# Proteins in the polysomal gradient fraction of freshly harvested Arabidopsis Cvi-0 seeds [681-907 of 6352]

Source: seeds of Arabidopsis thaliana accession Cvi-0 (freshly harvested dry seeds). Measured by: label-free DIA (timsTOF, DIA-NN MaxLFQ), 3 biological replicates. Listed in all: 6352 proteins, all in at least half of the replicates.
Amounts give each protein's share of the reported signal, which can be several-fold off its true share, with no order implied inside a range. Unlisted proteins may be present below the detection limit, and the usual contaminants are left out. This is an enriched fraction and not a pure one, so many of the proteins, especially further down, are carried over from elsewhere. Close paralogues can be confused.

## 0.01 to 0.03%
gene_name,protein,usual_location
AAC2,"ADP,ATP carrier protein 2, mitochondrial",mitochondrion
AAO1,Indole-3-acetaldehyde oxidase,cytoplasm
ABCB28,ABC transporter B family member 28,membrane
ABCC5,ABC transporter C family member 5,membrane
ACLB-1/ACLB-2,ATP-citrate synthase beta chain protein 1,cytoplasm and cytosol
ACO3,"Aconitate hydratase 3, mitochondrial",mitochondrion and cytoplasm
ACT5/ACT2/ACT8,Putative actin-5,cytoplasm and cytoskeleton
ADF3,Actin-depolymerizing factor 3,cytoplasm and cytoskeleton
ADG2,"Glucose-1-phosphate adenylyltransferase large subunit 1, chloroplastic",plastid and chloroplast
AGO4,Protein argonaute 4,nucleus and nucleolus
AHA1,"ATPase 1, plasma membrane-type",cell membrane
AIR12,Auxin-induced in root cultures protein 12,cell membrane
ALDH2B4,"Aldehyde dehydrogenase family 2 member B4, mitochondrial",mitochondrion
ALDH5F1,"Succinate-semialdehyde dehydrogenase, mitochondrial",mitochondrion
ALDH6B2,"Methylmalonate-semialdehyde dehydrogenase [acylating], mitochondrial",mitochondrion
AOP3,2-oxoglutarate-dependent dioxygenase AOP3,
APX3,L-ascorbate peroxidase 3,peroxisome and glyoxysome membrane
ASD2,Alpha-L-arabinofuranosidase 2,secreted and extracellular space
ASP1,"Aspartate aminotransferase, mitochondrial",mitochondrion
At1g07985,Expressed protein,
At1g08050,T6D22.13,
At1g16350,Inosine-5'-monophosphate dehydrogenase 2,cytoplasm
At1g27350,At1g27330,
At1g35190,2-oxoglutarate (2OG) and Fe(II)-dependent oxygenase superfamily protein,
At1g47640,BOS complex subunit TMEM147,
At1g52600,Signal peptidase complex catalytic subunit SEC11,
At1g52740,Probable histone H2A variant 3,nucleus and chromosome
At1g54780,"UPF0603 protein At1g54780, chloroplastic",plastid and chloroplast
At1g65820,"Glutathione S-transferase 3, mitochondrial",
At1g67650,Signal recognition particle subunit SRP72,
At1g72550,"Phenylalanine--tRNA ligase beta subunit, cytoplasmic",cytoplasm and cytosol
At1g74260,"Probable phosphoribosylformylglycinamidine synthase, chloroplastic/mitochondrial",plastid and chloroplast
At2g02400,NAD(P)-binding Rossmann-fold superfamily protein,
At2g20360,"NADH dehydrogenase [ubiquinone] 1 alpha subcomplex subunit 9, mitochondrial",mitochondrion
At2g20420,"Succinate--CoA ligase [ADP-forming] subunit beta, mitochondrial",mitochondrion
At2g21720,ArgH (DUF639),
At2g22230,3-hydroxyacyl-[acyl-carrier-protein] dehydratase,
At2g27890,At2g27890,
At2g37660,"Uncharacterized protein At2g37660, chloroplastic",plastid and chloroplast
At2g43580,Endochitinase At2g43580,
At2g47710,Adenine nucleotide alpha hydrolases-like superfamily protein,
At3g12010,C18orf8,
At3g12800,"Peroxisomal 2,4-dienoyl-CoA reductase [(3E)-enoyl-CoA-producing]",peroxisome
At3g15980/At1g52360,Coatomer subunit beta'-3,cytoplasm and Golgi
At3g16190,Probable inactive nicotinamidase At3g16190,
At3g20790,NAD(P)-binding Rossmann-fold superfamily protein,
At3g48980,O-glucosyltransferase rumi-like protein (DUF821),
At3g51890,Clathrin light chain 3,cytoplasmic vesicle membrane and membrane
At3g52990,Pyruvate kinase,
At3g62120,"Proline--tRNA ligase, cytoplasmic",cytoplasm and cytosol
At4g13200,"Uncharacterized protein At4g13200, chloroplastic",plastid and chloroplast
At4g20830,Berberine bridge enzyme-like 19,secreted and cell wall
At4g22670,FAM10 family protein At4g22670,
At4g28100,Uncharacterized GPI-anchored protein At4g28100,cell membrane
At4g28300,Formin-like protein (DUF1421),
At4g29680,Alkaline-phosphatase-like family protein,
At4g31340,AT4G31340 protein,
At4g31830,At4g31830,
At4g36195,Prolyl carboxypeptidase like protein,
At4g36210,Transmembrane/coiled-coil protein (DUF726),
At5g02560,Probable histone H2A.4,nucleus and chromosome
At5g08530,"NADH dehydrogenase [ubiquinone] flavoprotein 1, mitochondrial",mitochondrion
At5g10780,ER membrane protein complex subunit 4,
At5g12950,Proline-tRNA ligase (DUF1680),
At5g13980,Probable alpha-mannosidase At5g13980,
At5g15220,AT5g15220/F8M21_110,
At5g16010,3-oxo-5-alpha-steroid 4-dehydrogenase family protein,
At5g25754,Eukaryotic translation initiation factor 3 subunit L,
At5g61970,Signal recognition particle subunit SRP68,
At5g67130,PI-PLC X domain-containing protein At5g67130,cell membrane
atpE,"ATP synthase epsilon chain, chloroplastic",plastid and chloroplast
ATUSP,AT3g53990,
AVPL1/AVPL2,Pyrophosphate-energized membrane proton pump 2,Golgi
BGAL2,Beta-galactosidase 2,secreted and extracellular space
BGLU42,Beta-glucosidase 42,
bVPE,Vacuolar-processing enzyme beta-isozyme,vacuole and protein storage vacuole
BXL4,Beta-D-xylosidase 4,secreted
CAD1,Probable cinnamyl alcohol dehydrogenase 1,
CAND1,Cullin-associated NEDD8-dissociated protein 1,
CAT2,Catalase-2,cytoplasm and cytosol
CATHB2,Cathepsin B-like protease 2,vacuole
CBP20,Nuclear cap-binding protein subunit 2,nucleus and cytoplasm
CCT4,T-complex protein 1 subunit delta,cytoplasm
CCT7,T-complex protein 1 subunit eta,cytoplasm
CEQORH,Chloroplast envelope quinone oxidoreductase homolog,plastid and chloroplast
CFBP1,"Fructose-1,6-bisphosphatase 1, chloroplastic",plastid and chloroplast
CHC1,Clathrin heavy chain 1,cytoplasmic vesicle membrane and membrane
CLPB1,Chaperone protein ClpB1,cytoplasm and cytosol
CLPP4,"ATP-dependent Clp protease proteolytic subunit 4, chloroplastic",plastid and chloroplast
CLPP5,"ATP-dependent Clp protease proteolytic subunit 5, chloroplastic",plastid and chloroplast
COX6B-1,Cytochrome c oxidase subunit 6b-1,mitochondrion
CPN60B1/CPN60B2,"Chaperonin 60 subunit beta 1, chloroplastic",plastid and chloroplast
CRT2,Calreticulin-2,endoplasmic reticulum
CSY1/CSY3,"Citrate synthase 1, peroxisomal",peroxisome
CUL1,Cullin-1,nucleus and cytoplasm
CWLP,Cell wall-plasma membrane linker protein,
CYP714A1,Cytochrome P450 714A1,endoplasmic reticulum
CYS6,Cysteine proteinase inhibitor 6,secreted
CYTB5-D,Cytochrome B5 isoform D,endoplasmic reticulum
DAA1,P-loop containing nucleoside triphosphate hydrolases superfamily protein,
DJ1A,Protein DJ-1 homolog A,cytoplasm and cytosol
DOG1,Protein DELAY OF GERMINATION 1,nucleus
DRP1D/DRP1E,Phragmoplastin DRP1D,cytoplasm and cytoskeleton
DRP1E,Phragmoplastin DRP1E,cytoplasm and cytoskeleton
DTC,Mitochondrial dicarboxylate/tricarboxylate transporter DTC,mitochondrion
EDA2,Probable serine protease EDA2,secreted
EIF5B1,Eukaryotic translation initiation factor 5B,
EMB3147,EMBRYO DEFECTIVE 3147,
ENODL15,Early nodulin-like protein 15,cell membrane
ENT1,Equilibrative nucleotide transporter 1,vacuole
F17F16.3,F17F16.3 protein,
F27H5_130,Palmitoyl-protein thioesterase 1,
FAD-OXR,Berberine bridge enzyme-like 22,secreted and cell wall
FES1A,Fes1A,
FLA10,Fasciclin-like arabinogalactan protein 10,cell membrane
FLDH,NAD(P)-binding Rossmann-fold superfamily protein,
FTSH5,"ATP-dependent zinc metalloprotease FTSH 5, chloroplastic",plastid and chloroplast
GAL1,Galactokinase,
GAMMACAL2,"Gamma carbonic anhydrase-like 2, mitochondrial",mitochondrion
GGAT2,Glutamate--glyoxylate aminotransferase 2,peroxisome
GLO1/GLO2,Glycolate oxidase 1,peroxisome
GLO5/GLO1/GLO2,Glycolate oxidase 3,peroxisome
GLX2-4,"Probable hydroxyacylglutathione hydrolase 2, chloroplastic",plastid and chloroplast
GPT2/GPT1,"Glucose-6-phosphate/phosphate translocator 2, chloroplastic",plastid and chloroplast
GRF1,14-3-3-like protein GF14 chi,nucleus and cytoplasm
HACL,2-hydroxyacyl-CoA lyase,
HER2,AT5g63620/MBK5_9,
HSA32,Protein HEAT-STRESS-ASSOCIATED 32,
HSP17.6C/HSP17.4A,17.6 kDa class I heat shock protein 3,cytoplasm
HSP70-15/HSP70-14,Heat shock 70 kDa protein 15,cytoplasm and nucleus
HSP90-2,Heat shock protein 90-2,cytoplasm
HTR4/At1g75600,Histone H3.3,nucleus and chromosome
IBI1,"Aspartate--tRNA ligase 2, cytoplasmic",cytoplasm and cytosol
IPP1,"Isopentenyl-diphosphate Delta-isomerase I, chloroplastic",plastid and chloroplast
KAT1,"3-ketoacyl-CoA thiolase 1, peroxisomal",peroxisome
KDSA1,2-dehydro-3-deoxyphosphooctonate aldolase 1,cytoplasm
KING1,SNF1-related protein kinase regulatory subunit gamma-1,mitochondrion
KO,"Ent-kaurene oxidase, chloroplastic",plastid and chloroplast
LETM2,Mitochondrial proton/calcium exchanger protein,
LTP8,Non-specific lipid-transfer protein 8,
MBK5.16,Pyruvate kinase,
MDA7.16,Glycine-rich protein / oleosin,
MFP2,Peroxisomal fatty acid beta-oxidation multifunctional protein MFP2,glyoxysome and peroxisome
MJJ3.7,Signal recognition particle receptor subunit beta,
MPA24.11,At5g65760,
MSBP1,Membrane steroid-binding protein 1,cell membrane and endosome membrane
MSJ1.9,2-nitropropane dioxygenase-like protein,
NDB1,"External alternative NAD(P)H-ubiquinone oxidoreductase B1, mitochondrial",mitochondrion and peroxisome
NDPK3,"Nucleoside diphosphate kinase III, chloroplastic/mitochondrial",plastid and chloroplast
NERD1,FG-GAP repeat-containing protein,
NPF7.2,Protein NRT1/ PTR FAMILY 7.2,cell membrane
NRS/ER,"Bifunctional dTDP-4-dehydrorhamnose 3,5-epimerase/dTDP-4-dehydrorhamnose reductase",
OBL1,Triacylglycerol lipase OBL1,lipid droplet and membrane
OEP24B,"Outer envelope pore protein 24B, chloroplastic",plastid and etioplast membrane
OOP,"Organellar oligopeptidase A, chloroplastic/mitochondrial",mitochondrion and plastid
OST3B,Probable dolichyl-diphosphooligosaccharide--protein glycosyltransferase subunit 3B,endoplasmic reticulum
P23-1,Co-chaperone protein p23-1,cytoplasm and nucleus
PA200,Proteasome activator subunit 4,
PAP2,"Probable plastid-lipid-associated protein 2, chloroplastic",plastid and chloroplast
PBB1/PBB2,Proteasome subunit beta type-7-A,cytoplasm and nucleus
PBC2/PBC1,Proteasome subunit beta type-3-B,cytoplasm and nucleus
PBD1/PBD2,Proteasome subunit beta type-2-A,cytoplasm and nucleus
PBD2,Proteasome subunit beta type-2-B,cytoplasm and nucleus
PBF1,Proteasome subunit beta type-1,cytoplasm and nucleus
PCK1,Phosphoenolpyruvate carboxykinase (ATP) 1,cytoplasm
PDS5A,Sister chromatid cohesion protein PDS5 homolog A,nucleus
PECT1,Ethanolamine-phosphate cytidylyltransferase,mitochondrion
petA,Cytochrome f,plastid and chloroplast
PFP-BETA1,Pyrophosphate--fructose 6-phosphate 1-phosphotransferase subunit beta 1,cytoplasm
PGD1,"6-phosphogluconate dehydrogenase, decarboxylating 1, chloroplastic",plastid and chloroplast
PILS6,Protein PIN-LIKES 6,endoplasmic reticulum
PLAT1,PLAT domain-containing protein 1,endoplasmic reticulum and plastid
PMD2,Peroxisomal and mitochondrial division factor 2,mitochondrion
PME32,Probable pectinesterase/pectinesterase inhibitor 32,secreted and cell wall
PPC1,Phosphoenolpyruvate carboxylase 1,cytoplasm
PRS4,Ribose-phosphate pyrophosphokinase 4,
PTC52,"Protochlorophyllide-dependent translocon component 52, chloroplastic",plastid and chloroplast
PVA11,Vesicle-associated protein 1-1,endoplasmic reticulum and protein storage vacuole membrane
PVA12,Vesicle-associated protein 1-2,endoplasmic reticulum
PYRD,"Dihydroorotate dehydrogenase (quinone), mitochondrial",mitochondrion
RABG3D/RABG3C,Ras-related protein RABG3d,cell membrane
RABG3F,Ras-related protein RABG3f,endosome membrane and vacuole
RABH1B,Ras-related protein RABH1b,Golgi and cytoplasm
RD19D,Probable cysteine protease RD19D,
RD21A,Cysteine proteinase RD21A,vacuole and Golgi
RNJ,Ribonuclease J,plastid and chloroplast
RPL12C,Large ribosomal subunit protein bL12cx,plastid and chloroplast
RPL13AA,Large ribosomal subunit protein uL13z,
RPL19B,Large ribosomal subunit protein eL19z,
RPL31A/RPL31B,Large ribosomal subunit protein eL31z,
RPL36C,Large ribosomal subunit protein eL36x,
RPL4,Large ribosomal subunit protein uL4c,plastid and chloroplast
RPN2A,26S proteasome non-ATPase regulatory subunit 1 homolog A,
RPN5A,26S proteasome non-ATPase regulatory subunit 12 homolog A,cytoplasm and nucleus
RPS11B/RPS11A/RPS11C,Small ribosomal subunit protein uS17y,cytoplasm
RPS12A,Small ribosomal subunit protein eS12z,
RPS24B,Small ribosomal subunit protein eS24y,
RPS26A/RPS26B/RPS26C,Small ribosomal subunit protein eS26y,
RPT4B/RPT4A,26S proteasome regulatory subunit S10B homolog B,cytoplasm and nucleus
RTNLB4,Reticulon-like protein B4,endoplasmic reticulum
SEC13B,Protein transport protein SEC13 homolog B,Golgi and endoplasmic reticulum
SPDSYN2,Spermidine synthase 2,
SRP19,Signal recognition particle 19 kDa protein,cytoplasm and nucleus
STR9,"Rhodanese-like domain-containing protein 9, chloroplastic",plastid and chloroplast
SUC4,Sucrose transport protein SUC4,cell membrane
SYP71,Syntaxin-71,membrane
T22K18.16,AT3g10020/T22K18_16,
T22K7_10,Nicalin,
THRRS,"Threonine--tRNA ligase, mitochondrial 1",mitochondrion and cytoplasm
TL29,"Thylakoid lumenal 29 kDa protein, chloroplastic",plastid and chloroplast
TMN12,Transmembrane 9 superfamily member 12,endosome membrane and Golgi
TMN8/TMN9,Transmembrane 9 superfamily member 8,endosome membrane and Golgi
TOC159,"Translocase of chloroplast 159, chloroplastic",plastid and chloroplast
TOC34,"Translocase of chloroplast 34, chloroplastic",plastid and chloroplast
TOC75-3,"Protein TOC75-3, chloroplastic",plastid and chloroplast
TOM20-2,Mitochondrial import receptor subunit TOM20-2,mitochondrion
TPLATE,Protein TPLATE,cytoplasm and cytoskeleton
TSN2,Ribonuclease TUDOR 2,cytoplasm and perinuclear region
TUBB4,Tubulin beta-4 chain,cytoplasm and cytoskeleton
UCR1-1/UCR1-2,"Cytochrome b-c1 complex subunit Rieske-1, mitochondrial",mitochondrion
UGE3,Bifunctional UDP-glucose 4-epimerase and UDP-xylose 4-epimerase 3,
UPP,"Uracil phosphoribosyltransferase, chloroplastic",plastid and chloroplast
VHA-B1/VHA-B3,V-type proton ATPase subunit B1,vacuole
VHA-d2/VHA-d1,V-type proton ATPase subunit d2,vacuole
XERO1,Dehydrin Xero 1,
XTH11,Probable xyloglucan endotransglucosylase/hydrolase protein 11,secreted and cell wall
YIP4B,Protein YIP4b,Golgi